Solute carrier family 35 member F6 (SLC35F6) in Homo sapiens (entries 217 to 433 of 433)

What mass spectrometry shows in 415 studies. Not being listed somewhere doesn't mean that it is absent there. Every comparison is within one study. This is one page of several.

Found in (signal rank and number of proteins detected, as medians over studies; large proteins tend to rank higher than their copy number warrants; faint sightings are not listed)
skin organoid epidermis; no. 4300 of 7100 (1 study)
dermal microvascular endothelial cells; no. 4100 of 6500 (1 study)
kidney; no. 4100 of 6400 (1 study)
osteoblasts; no. 4300 of 7100 (1 study)
A673 cells; no. 4100 of 6300 (1 study)
luminal progenitor cells; no. 3900 of 5800 (1 study)
iPSC-derived neurons; no. 4300 of 6900 (5 studies, 1400 to 5700)
iPSC-derived cardiomyocytes; no. 4200 of 6500 (3 studies, 4100 to 4500)
HCT116 cells; no. 4600 of 7600 (8 studies, middle half 4500 to 5400)
HAP1 cells; no. 4400 of 7100 (8 studies, middle half 3900 to 4700)
U-87 MG cells; no. 4700 of 7900 (2 studies, 4000 to 5400)
HFFF2 cells (Homo sapiens with Human betaherpesvirus 5); no. 4400 of 6800 (1 study)
umbilical vein endothelial cells; no. 4300 of 6500 (1 study)
Jurkat cells; no. 4500 of 7100 (4 studies, 2500 to 5000)
exocrine pancreas; no. 4400 of 6700 (1 study)
SET-2 cells; no. 4100 of 5900 (1 study)
neural progenitor cells; no. 4300 of 6500 (2 studies, 3800 to 4900)
colorectal tumor; no. 5400 of 10000 (1 study)
THP-1 cells; no. 4300 of 6200 (2 studies, 4200 to 4300)
T-REx-293 cells; no. 5200 of 8900 (1 study)
organotypic epidermis; no. 4500 of 6700 (1 study)
head and neck squamous cell carcinoma tumor; no. 5300 of 9200 (1 study)
lung tumor; no. 4600 of 6800 (2 studies, 4500 to 4600)
DAOY cells; no. 4700 of 7000 (1 study)
AGS cells; no. 4500 of 6500 (2 studies, 3600 to 5300)
liver metastasis; no. 4700 of 7000 (1 study)
renal proximal tubular epithelial cells (Homo sapiens with BK polyomavirus); no. 4800 of 7500 (1 study)
HMy2.C1R cells; no. 4900 of 7700 (1 study)
gastric cancer cell lines; no. 4900 of 7500 (1 study)
NCI-H1568 cells; no. 4800 of 7200 (1 study)
renal proximal tubular epithelial cells; no. 5000 of 7500 (1 study)
1321N1 cells; no. 6000 of 11000 (1 study)
A2780 cells; no. 5000 of 7600 (2 studies)
PANC-1 cells; no. 5300 of 8200 (2 studies, 4900 to 5700)
iPSC-derived neural cells; no. 5400 of 8300 (1 study)
embryoid bodies; no. 5800 of 9500 (1 study)
HT-29 cells; no. 5800 of 9400 (2 studies)
OVCAR-3 cells; no. 5700 of 8700 (2 studies, 4800 to 6500)
PSN1 cells; no. 6000 of 8900 (1 study)

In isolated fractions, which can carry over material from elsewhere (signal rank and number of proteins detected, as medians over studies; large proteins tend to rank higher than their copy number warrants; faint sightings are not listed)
ARPE-19 cells, late endosomes; no. 74 of 2400 (1 study)
IMR-90 cells, soluble fraction; no. 210 of 7100 (1 study)
HEK293T cells, lysosomes; no. 270 of 2700 (1 study)
ARPE-19 cells, early endosomes; no. 280 of 2600 (1 study)
IMR-90 cells, insoluble fraction; no. 500 of 7300 (1 study)
A549 cells, late endosomes (Homo sapiens with Influenza A virus); no. 570 of 7200 (1 study)
IMR-90 cells, lysosomes; no. 260 of 1300 (1 study)
NLF cells, plasma membrane; no. 520 of 4300 (1 study)
NBL-S cells, plasma membrane; no. 580 of 4800 (1 study)
NGP cells, plasma membrane; no. 620 of 5500 (1 study)
SH-SY5Y cells, plasma membrane; no. 570 of 4600 (1 study)
K562 cells, lysosomes; no. 590 of 3700 (1 study)
MRC-5 cells, membranes; no. 540 of 2800 (1 study)
SK-N-AS cells, plasma membrane; no. 750 of 4400 (1 study)
rhabdomyosarcoma cells, membranes; no. 660 of 3300 (1 study)
myoblasts, membranes; no. 680 of 3000 (1 study)
Kelly cells, plasma membrane; no. 720 of 3400 (1 study)
neuroblastoma xenograft, plasma membrane; no. 860 of 4300 (1 study)
metastatic melanoma tissue, extracellular vesicles; no. 1000 of 6000 (1 study)
IMR-5 cells, plasma membrane; no. 900 of 4500 (1 study)
NB-EBC1 cells, plasma membrane; no. 950 of 5000 (1 study)
ascites, extracellular vesicles; no. 790 of 2900 (1 study)
SK-N-BE(2)-C cells, plasma membrane; no. 1100 of 4900 (1 study)
ASC52telo cells, extracellular vesicles; no. 1100 of 3700 (1 study)
MDA-MB-231 cells, membranes; no. 1200 of 4300 (1 study)
foreskin fibroblasts, nucleus; no. 1200 of 4500 (1 study)

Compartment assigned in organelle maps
lysosome; liver, HEK293 cells, SGBS adipocytes, SGBS preadipocytes, iNeurons, A549 cells
plasma membrane (UniProt gives mitochondrion and lysosome); MRC-5 cells, fibroblasts
Golgi apparatus, including endosome and lysosome; HCC827 cells, MCF7 cells, NCI-H322 cells, U251 cells

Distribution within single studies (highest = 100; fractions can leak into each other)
pleura cancer cell lines 100, biliary tract cancer cell lines 69, kidney cancer cell lines 61, central nervous system cancer cell lines 51, down to haematopoietic and lymphoid cancer cell lines 14
hCMEC/D3 cells plasma membrane 100, hCMEC/D3 cells crude membranes 75, HBMEC/ciB cells plasma membrane 55, HBMEC/ciB cells crude membranes 42
HCC1419 cells 100, MDA-MB-157 cells 55, BT-20 cells 43, MCF7 cells 42, down to CAL-51 cells 29
foreskin fibroblasts 100, embryoid bodies 24, induced pluripotent stem cells 17
SK-MEL-3 cells 100, SH-4 cells 59, G-361 cells 46, SK-MEL-1 cells 32, down to RPMI-7951 cells 22
TALL-104 cells 100, COG-LL-394h cells 74, CCRF-HSB-2 cells 67, COG-LL-332h cells 56, down to TANOUE cells 23
LPS141 cells 100, NCI-H2030 cells 88, MCF7 cells 76, A431 cells 63, down to SK-MEL-2 cells 47

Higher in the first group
6 Gy irradiation (48 h) vs untreated, in PBRM1 knockout cells, in human 1BR3-hTERT immortalized fibroblasts: 1.6x (n=2)
cisplatin vs dimethylformamide vehicle, in human A549 lung carcinoma cells: 1.5x (n=5)
term vs second trimester gestation, in extracellular vesicles isolated from human amniotic fluid: 4x (n=6)
osteogenic induction for 14 days vs growth medium (day 0), mock control cells, in human ASC/TERT1 adipose-derived mesenchymal stem cells carrying an empty vector: 3.2x (n=3)
triple-negative breast tumor vs matched adjacent non-tumor tissue, in surgically resected breast tissue from patients with triple-negative breast cancer: 7.6x (n=9)
hESC-macrophage engraftment vs no macrophages, day 3, in engineered cardiac microtissues from human embryonic stem cell-derived cardiomyocytes and fibroblasts: 1.7x (n=7)
hESC-macrophage engraftment vs no macrophages, day 14, in engineered cardiac microtissues from human embryonic stem cell-derived cardiomyocytes and fibroblasts: 2.2x (n=9)
STM METTL3 inhibitor vs DMSO, in cultured human cells: 1.3x (n=4)
60 days of differentiation vs undifferentiated stem cells, in human neocortex-derived neuroepithelial stem cell cultures: 6.5x (n=3)
90 days of differentiation vs undifferentiated stem cells, in human neocortex-derived neuroepithelial stem cell cultures: 8.3x (n=3)
120 days of differentiation vs undifferentiated stem cells, in human neocortex-derived neuroepithelial stem cell cultures: 2.4x (n=2)
embryoid bodies vs iPSCs, in embryoid bodies differentiated from human hi12 iPSCs vs human hi12 induced pluripotent stem cells: 1.3x (n=3)
embryoid body differentiation vs undifferentiated stem cells, in embryoid bodies differentiated from human HS980 embryonic stem cells vs human HS980 embryonic stem cells: 1.6x (n=3)
orthochromatic stage vs polychromatophilic stage, in FACS-sorted erythroid cells from in vitro differentiation of human CD34+ hematopoietic stem and progenitor cells: 2.3x (n=4)
doxycycline-induced EWSR1-FLI1 knockdown vs untreated, in human EW-1 Ewing sarcoma cells with doxycycline-inducible EWSR1-FLI1 shRNA: 1.8x (n=3)
5 µM FRB44 vs untreated, in patient-derived GNS166 glioma stem cells cultured as adherent neural stem cell cultures: 1.8x (n=4)
5 µM FRB56 vs untreated, in patient-derived GNS166 glioma stem cells cultured as adherent neural stem cell cultures: 1.5x (n=4)
gefitinib-resistant HCC827/GR vs parental HCC827, in human HCC827 lung adenocarcinoma cells: 4.9x (n=3)
ATP5F1B knockout vs wild type, in human HEK293 cells: 1.7x (n=3)
hypoxia (1% O2, 1 week) vs normoxia (21% O2), in human HEK293 wild-type cells: 1.9x (n=3)
chronic heat stress 39 °C for 4 days vs 37 °C, wild type, in human HEK293T cells: 1.6x (n=3)
MG132 vs DMSO in cysteine-free medium, in human HEK293T cells: 2x (n=4)
PNPLA3-I148M vs wild-type PNPLA3, in human Hep3B hepatoma cells with endogenous PNPLA3 (HiBiT-tagged): 1.3x (n=8)
venetoclax-azacitidine resistant subline vs parental, in human HL-60 acute myeloid leukemia cells: 1.7x (n=4)
narciclasine (24 h) vs DMSO, in human HMC3 microglial cells: 1.8x (n=3)
Torin2 (24 h) vs DMSO, in human HMC3 microglial cells: 1.6x (n=3)
PLD3 knockout vs wild type, in human HMC3 microglia cells: 1.5x (n=3)
RSL3 vs vehicle (DMSO), in human HT-1080 fibrosarcoma cells: 1.4x (n=3)
10 µM DUBTAC A1 (48 h) vs DMSO, in human Huh7 cells: 1.5x (n=3)
replicative senescent vs proliferative, both ATP-supplemented, in NP-40-insoluble fraction of human IMR90 lung fibroblasts: 1.7x (n=4)
hydrogen peroxide (2 h, lysed 24 h later) vs untreated, in proliferative early-passage human IMR90 lung fibroblasts: 1.5x (n=3)
induced hepatocytes vs iPSCs, both control, in induced hepatocytes differentiated from human iPSCs in culture vs human induced pluripotent stem cells: 7.3x (n=5)
Ngn2-induced neurons (18 days) vs hiPSCs, in human hiPSC-derived Ngn2-induced neurons vs human hiPSCs: quantified only in iN neurons (n=2)
day 1 vs day 0 of neuronal differentiation, in H9 human embryonic stem cells differentiating into induced neurons by NGN2 induction: 1.5x (n=2)
day 2 vs day 0 of neuronal differentiation, in H9 human embryonic stem cells differentiating into induced neurons by NGN2 induction: 1.6x (n=2)
day 4 vs day 0 of neuronal differentiation, in H9 human embryonic stem cells differentiating into induced neurons by NGN2 induction: 1.5x (n=2)
day 6 vs day 0 of neuronal differentiation, in H9 human embryonic stem cells differentiating into induced neurons by NGN2 induction: 1.5x (n=2)
day 10 vs day 0 of neuronal differentiation, in H9 human embryonic stem cells differentiating into induced neurons by NGN2 induction: 1.7x (n=2)
day 17 of differentiation vs day 0, in human induced pluripotent stem cells differentiated into keratinocytes in culture: 7.3x (n=5)
day 3 of neuronal differentiation vs undifferentiated iPSCs, in human KOLF2.1J iPSCs differentiated into neurons in culture: 1.7x (n=5)
day 7 of neuronal differentiation vs undifferentiated iPSCs, in human KOLF2.1J iPSCs differentiated into neurons in culture: 1.9x (n=5)
day 10 of neuronal differentiation vs undifferentiated iPSCs, in human KOLF2.1J iPSCs differentiated into neurons in culture: 1.6x (n=5)
day 14 of neuronal differentiation vs undifferentiated iPSCs, in human KOLF2.1J iPSCs differentiated into neurons in culture: 1.6x (n=5)
day 28 of neuronal differentiation vs undifferentiated iPSCs, in human KOLF2.1J iPSCs differentiated into neurons in culture: 1.6x (n=5)
day 4 of differentiation vs day 0 iPSCs, in human Ff-I01 iPSCs differentiated into hepatocyte-like cells in 2D culture: 2.3x (n=2)
day 7 of differentiation vs day 0 iPSCs, in human Ff-I01 iPSCs differentiated into hepatocyte-like cells in 2D culture: 4.5x (n=3)
day 9 of differentiation vs day 0 iPSCs, in human Ff-I01 iPSCs differentiated into hepatocyte-like cells in 2D culture: 4.2x (n=3)
day 11 of differentiation vs day 0 iPSCs, in human Ff-I01 iPSCs differentiated into hepatocyte-like cells in 2D culture: 5x (n=3); this study has 3 more such comparisons
MYLIP knockdown vs non-targeting control, in lysosomes isolated by Lyso-IP from human K562 CRISPRi cells (total lysosomal extract): 1.8x (n=3)
aortic valve stenosis vs mitral valve regurgitation, in left ventricular myocardial tissue of human adults: 2.9x (n=17)
severe alcohol-related hepatitis vs healthy liver, in RIPA-soluble protein fraction of human liver tissue: 1.9x (n=11)
10 nM R1881 vs ethanol vehicle, in human LNCaP cells grown in charcoal-stripped serum medium: 1.6x (n=3)
compound T (48 h) vs DMSO, in human LNCaP cells: 2.3x (n=3)
TGF-β1 (10 days) vs untreated, in human MCF10A cells: 1.9x (n=2)
palbociclib (7 days) vs DMSO, in serum-containing medium, in human MDA-MB-231 breast cancer cells: 2.2x (n=2)
palbociclib (7 days) vs DMSO, serum-free medium for the last 24 h, in human MDA-MB-231 breast cancer cells: 2.2x (n=3)
TR-57 (150 nM, 48 h) vs DMSO vehicle, in human MDA-MB-231 triple-negative breast cancer cells: 1.8x (n=11)
doxycycline-induced EWSR1-FLI1 knockdown vs untreated, in human MHH-ES-1 Ewing sarcoma cells with doxycycline-inducible EWSR1-FLI1 shRNA: 2.3x (n=3)
day 10 vs day 1 of differentiation, with IGF1, in primary human myotubes differentiated in culture from skeletal muscle myoblasts in serum-free medium: 1.7x (n=4)
IFN-γ (48 h) vs no IFN-γ, both with PTP4A1 siRNA, in human NCI-H1944 lung adenocarcinoma cells: 1.3x (n=3)
doxycycline-induced CDS2 knockout vs DMSO vehicle, in human OMM2.5 uveal melanoma cells expressing Cas9 with a doxycycline-inducible CDS2 sgRNA: 1.7x (n=3)
RMC-7977 (168 h) vs DMSO, in human PANC-1 pancreatic cancer cells: 2.2x (n=3)
palbociclib 6 days vs 2 days, in human RPE1 cells arrested in G1 with palbociclib: 1.4x (n=3)
palbociclib alone (enlarged) vs palbociclib plus Torin1 for 6 days, in human RPE1 cells arrested in G1 with palbociclib: 1.4x (n=3)
10 µM TBBPA vs DMSO (4 days), in in vitro differentiated human SGBS adipocytes: 1.5x (n=4)
10 µM TBBPA vs DMSO (8 days), in in vitro differentiated human SGBS adipocytes: 2.1x (n=4)
10 µM TCBPA vs DMSO (8 days), in in vitro differentiated human SGBS adipocytes: 1.6x (n=4)
differentiated vs undifferentiated, wild type, in human SH-SY5Y neuroblastoma cells: 2.3x (n=3)
differentiation for 10 days vs undifferentiated, wild type, in human SH-SY5Y neuroblastoma cells: 4.5x (n=3)
abrocitinib 4 weeks vs before treatment, lesional skin, in skin tape strips from adults with moderate-to-severe atopic dermatitis, abrocitinib arm: 1.6x (n=11)
VZV infection (30 h) vs uninfected, in human SK-N-BE2 neuroblastoma cells: 1.5x (n=4)
day 90 vs day 60, in intact dorsal forebrain-enriched telencephalic organoids grown from human H9 embryonic stem cells: 1.4x (n=3)
PMA-differentiated M0 macrophages vs undifferentiated THP-1 monocytes, in PMA-differentiated human THP-1 macrophages vs human THP-1 cells: 3.6x (n=3)
TBXT-inhibiting DARPin D4 vs control DARPin E3_5, both with non-targeting sgRNA, in human UM-Chor1 chordoma cells expressing Cas9: 1.7x (n=3)
etoposide-resistant WERI-ETOR vs parental WERI-RB1, in human WERI-RB1 retinoblastoma cells: 2x (n=5)

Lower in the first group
22Rv1 prostate cancer cells vs benign RWPE-1 cells, both in MEM, in human 22Rv1 prostate cancer cells vs human RWPE-1 benign prostate epithelial cells: 1.8x (n=3)
BRAF-inhibitor-resistant A375R vs parental A375, both DMSO-treated, in BRAF-inhibitor-resistant human A375R melanoma cells selected with PLX4032 vs human A375 melanoma cells: 1.6x (n=4)
RTCB knockout vs non-targeting control, both pre-treated with interferon alpha, in human A549 lung adenocarcinoma cells pre-treated with interferon alpha: 1.7x (n=4)
influenza A virus infection (18 h) vs mock, in human A549 cells: 1.6x (n=3)
EBV infection (2 days) vs uninfected, in primary B cells isolated from human peripheral blood and cultured: 1.3x (n=3)
EBV infection (4 days) vs uninfected, in primary B cells isolated from human peripheral blood and cultured: 1.5x (n=3)
EBV infection (7 days) vs uninfected, in primary B cells isolated from human peripheral blood and cultured: 1.5x (n=3)
SARS-CoV-2 infection (24 h) vs mock, in human Calu-3 cells: 1.4x (n=3)
indisulam (24 h) vs DMSO, in human HCT116 cells: 1.5x (n=6)
AAV5 triple transfection (72 h) vs mock transfection, in human FreeStyle 293-F (HEK293) suspension cells: 2.5x (n=3)
CRISTA (SMIM26) knockout vs scramble control, in mitochondria isolated from human HEK293T cells: 2x (n=4)
LYSET knockout vs wild type, in lysosomes purified from human HEK293T cells: 2.2x (n=3)
HNF4A DNA-binding domain deletion vs wild type, at day 16, in immature hepatocytes (day 16 of differentiation) derived from human embryonic stem cells: 2.1x (n=4)
iPSC 201B7 vs parental dermal fibroblasts, in human induced pluripotent stem cells 201B7 vs human dermal fibroblasts HDF1388 in culture: 3.2x (n=3)
lesional vs non-lesional skin of psoriasis patients, in laser-microdissected inner epidermis (excluding stratum corneum) of human skin biopsies: 1.8x (n=8)
lesional psoriasis skin vs healthy control skin, in laser-microdissected inner epidermis (excluding stratum corneum) of human skin biopsies: 2.2x (n=8)
chronic BRAF-inhibitor resistant vs parental, both DMSO-treated, in human K029A melanoma cells: 2.1x (n=3)
PMA vs untreated, in SNORD98-inactivated cells, in human K562 cells with SNORD98 gene inactivated: 1.5x (n=4)
ATP6V1E1 knockdown vs non-targeting control, in lysosomes isolated by Lyso-IP from human K562 CRISPRi cells (total lysosomal extract): 2.3x (n=3)
imatinib-resistant ImR vs parental K562, both drug-free, in human K562 chronic myeloid leukemia cells and their imatinib-resistant derivative ImR: 1.8x (n=4)
CL1-5 cell line vs CL1-0 cell line, in membrane proteins from human lung adenocarcinoma cell lines: 2.2x (n=3)
large cell neuroendocrine carcinoma vs adenocarcinoma, in early-stage non-small cell lung cancer tumours: 1.5x (n=10)
MDA-MB-231 triple-negative breast cancer cells vs non-tumorigenic MCF-10A cells, in human MDA-MB-231 breast cancer cells vs human MCF-10A breast epithelial cells: 3.9x (n=9)
wild-type FLI1 overexpression vs empty vector, in human MEG-01 megakaryoblastic cells: 1.7x (n=4)
palbociclib (24 h) vs DMSO, in human MM.1S multiple myeloma cells: 1.4x (n=2)
YKL-06-102 (24 h) vs DMSO, in human MM.1S multiple myeloma cells: 1.4x (n=2)
M1 polarization (LPS + IFN-gamma) vs M2 polarization (IL-4 + IL-13), in in vitro polarized macrophages derived from blood monocytes of healthy donors: 4x (n=3)
radioresistant OE33R vs parental radiosensitive OE33P, in human OE33 oesophageal adenocarcinoma cells: 1.7x (n=4)
12 h after enzymatic dissociation vs undissociated monolayer, in human induced pluripotent stem cell-derived retinal pigment epithelium monolayers: 1.4x (n=3)
48 h after enzymatic dissociation vs undissociated monolayer, in human induced pluripotent stem cell-derived retinal pigment epithelium monolayers: 2x (n=3)
temozolomide for 6 days vs untreated, in human U251 glioblastoma cells under continuous temozolomide treatment: 1.5x (n=5)

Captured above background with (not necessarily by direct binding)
UV-crosslinked biotinylated lipid pull-down (light channel) vs non-irradiated control, in lipid pull-downs from human A549 cells fed with photoactivatable clickable sphingosine: 3.9x (n=3)
UV-crosslinked biotinylated lipid pull-down (heavy channel) vs non-irradiated control, in lipid pull-downs from human A549 cells fed with photoactivatable clickable sphingosine: 3.9x (n=3)
HA lysosome IP vs FLAG control IP, both DMSO-treated, in lysosome immunoprecipitates (LysoIP, HA-tagged) from patient-derived glioblastoma stem-like cells vs FLAG-tag control immunoprecipitates from patient-derived glioblastoma stem-like cells: quantified only in HA DMSO (n=4)
HA lysosome IP vs FLAG control IP, both mepazine-treated, in lysosome immunoprecipitates (LysoIP, HA-tagged) from patient-derived glioblastoma stem-like cells vs FLAG-tag control immunoprecipitates from patient-derived glioblastoma stem-like cells: quantified only in HA mepazine (n=4)
wild-type GCase pull-down vs empty vector control, in anti-FLAG pull-downs from human Flp-In T-REx HEK293 cells inducibly expressing V5-FLAG-tagged GCase or empty vector: 7x (n=2)
E326K GCase pull-down vs empty vector control, in anti-FLAG pull-downs from human Flp-In T-REx HEK293 cells inducibly expressing V5-FLAG-tagged GCase or empty vector: 5.6x (n=2)
L444P GCase pull-down vs empty vector control, in anti-FLAG pull-downs from human Flp-In T-REx HEK293 cells inducibly expressing V5-FLAG-tagged GCase or empty vector: 4.1x (n=2)
TMEM192-3xHA vs TMEM192-2xFLAG IP, in parental cells, in lysosome immunoprecipitations from human 293T cells expressing tagged TMEM192: quantified only in PAR HA LysoIP (n=4)
TMEM192-3xHA vs TMEM192-2xFLAG IP, in TECPR2 mutant cells, in lysosome immunoprecipitations from human 293T cells expressing tagged TMEM192: quantified only in MUT HA LysoIP (n=4)
FAM134C homodimer pull-down vs Venus fragments alone, in anti-GFP pull-downs from human HEK293T cells transiently expressing split-Venus fragments: quantified only in FAM134C homodimer (n=3)
FAM134B BiCAP pull-down vs control vector pull-down, both with Torin 1, in anti-GFP BiCAP pull-downs from human HEK293T cells co-expressing V1 and V2 constructs: quantified only in FAM134B Torin (n=3)
with hydroxylamine vs without hydroxylamine, in acyl-biotin exchange pull-downs from human HEK293T cells: 5.5x (n=2)
lysosomal APEX2 (LAMP1) vs cytosolic APEX2 (NES), in streptavidin pull-downs of APEX2-biotinylated proteins from human HEK293T cells: 8.4x (n=3)
late endosome/lysosome APEX2 (LAMTOR1) vs cytosolic APEX2 (NES), in streptavidin pull-downs of APEX2-biotinylated proteins from human HEK293T cells: 3.5x (n=3)
wild-type envelope pull-down vs control pull-down, in anti-FLAG pull-downs from human Huh7 cells expressing FLAG-tagged dengue virus envelope protein: quantified only in Huh7 WT E (n=3)
E273T envelope pull-down vs control pull-down, in anti-FLAG pull-downs from human Huh7 cells expressing FLAG-tagged dengue virus envelope protein: quantified only in Huh7 E273T (n=3)

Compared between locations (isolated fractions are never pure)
late vs early endosomes, infected without amphotericin B, in Homo sapiens A549 cells: 7.1x higher (n=3)
membrane/organelle fraction vs cytosol, resting cells, in Homo sapiens CD4+ T cells: 7.3x higher (n=3)
fibroblasts vs iPSCs, in Homo sapiens: 5.8x higher (n=3)
nuclear vs cytoplasmic fraction, mock-infected, in Homo sapiens foreskin fibroblasts: 2.2x higher (n=3)
HBMEC/ciB vs hCMEC/D3 plasma membrane, in Homo sapiens plasma membrane: 1.8x lower (n=3)
immortalized HCMEC/D3 cells vs primary HBMVEC, in Homo sapiens: 1.5x lower (n=3)
hepatic stellate cells vs hepatocytes, in Homo sapiens: 4x higher (n=3)
CD44-negative GLAST-negative oligodendrocyte-like cells vs CD44-positive GLAST-positive astrocyte-like cells, in sorted cells of the IDH1-mutant astrocytoma-derived line LGG275 after growth factor withdrawal: 1.6x lower (n=3)

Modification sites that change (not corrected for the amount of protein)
S354 phosphorylation (Q8N357): copanlisib plus subasumstat (24 h) vs vehicle control (24 h), in human pancreatic ductal adenocarcinoma cells: 1.7x higher (n=3)
S371 phosphorylation (Q8N357): USP7 inhibitor (2 h) vs untreated, in human retinal pigment epithelial cells: 1.5x higher (n=3)
S371 phosphorylation (Q8N357): USP7 inhibitor (4 h) vs untreated, in human retinal pigment epithelial cells: 1.7x higher (n=2)
T363 phosphorylation (Q8N357): DYRK1B-SFB overexpression (doxycycline, 36 h) vs DYRK1B control line, in human RPE1 epithelial cells: 1.7x higher (n=2)
T365 phosphorylation (Q8N357): 30 min anti-IgM stimulation vs unstimulated, both with DMSO solvent, in human BL-2 Burkitt lymphoma cells: 1.3x lower (n=2)
T365 phosphorylation (Q8N357): MRTX1257 (72 h) vs DMSO, in human NCI-H358 lung cancer cells: 1.4x higher (n=4)
T365 phosphorylation (Q8N357): Salmonella infection (30 min) vs uninfected, in human HCT116 cells: 1.5x higher (n=3)
T365 phosphorylation (Q8N357): MRTX1257 (24 h) vs DMSO, in human MIA PaCa-2 pancreatic cancer cells: 1.3x higher (n=4)
T365 phosphorylation (Q8N357): DYRK1B-SFB overexpression (doxycycline, 36 h) vs DYRK1B control line, in human RPE1 epithelial cells: 2x higher (n=2)
T365 phosphorylation (Q8N357): DYRK1A(WT)-SFB overexpression vs parental, in human RPE-1 retinal pigment epithelial cells: 4x higher (n=4)
T365 phosphorylation (Q8N357): kinase-dead DYRK1A(K188R)-SFB vs wild-type DYRK1A-SFB overexpression, in human RPE-1 retinal pigment epithelial cells: 3.3x lower (n=4)
T365 phosphorylation (Q8N357): 8 days vs 0 min of differentiation, in human pluripotent stem cells differentiating into cerebral organoids: 1.7x higher (n=4)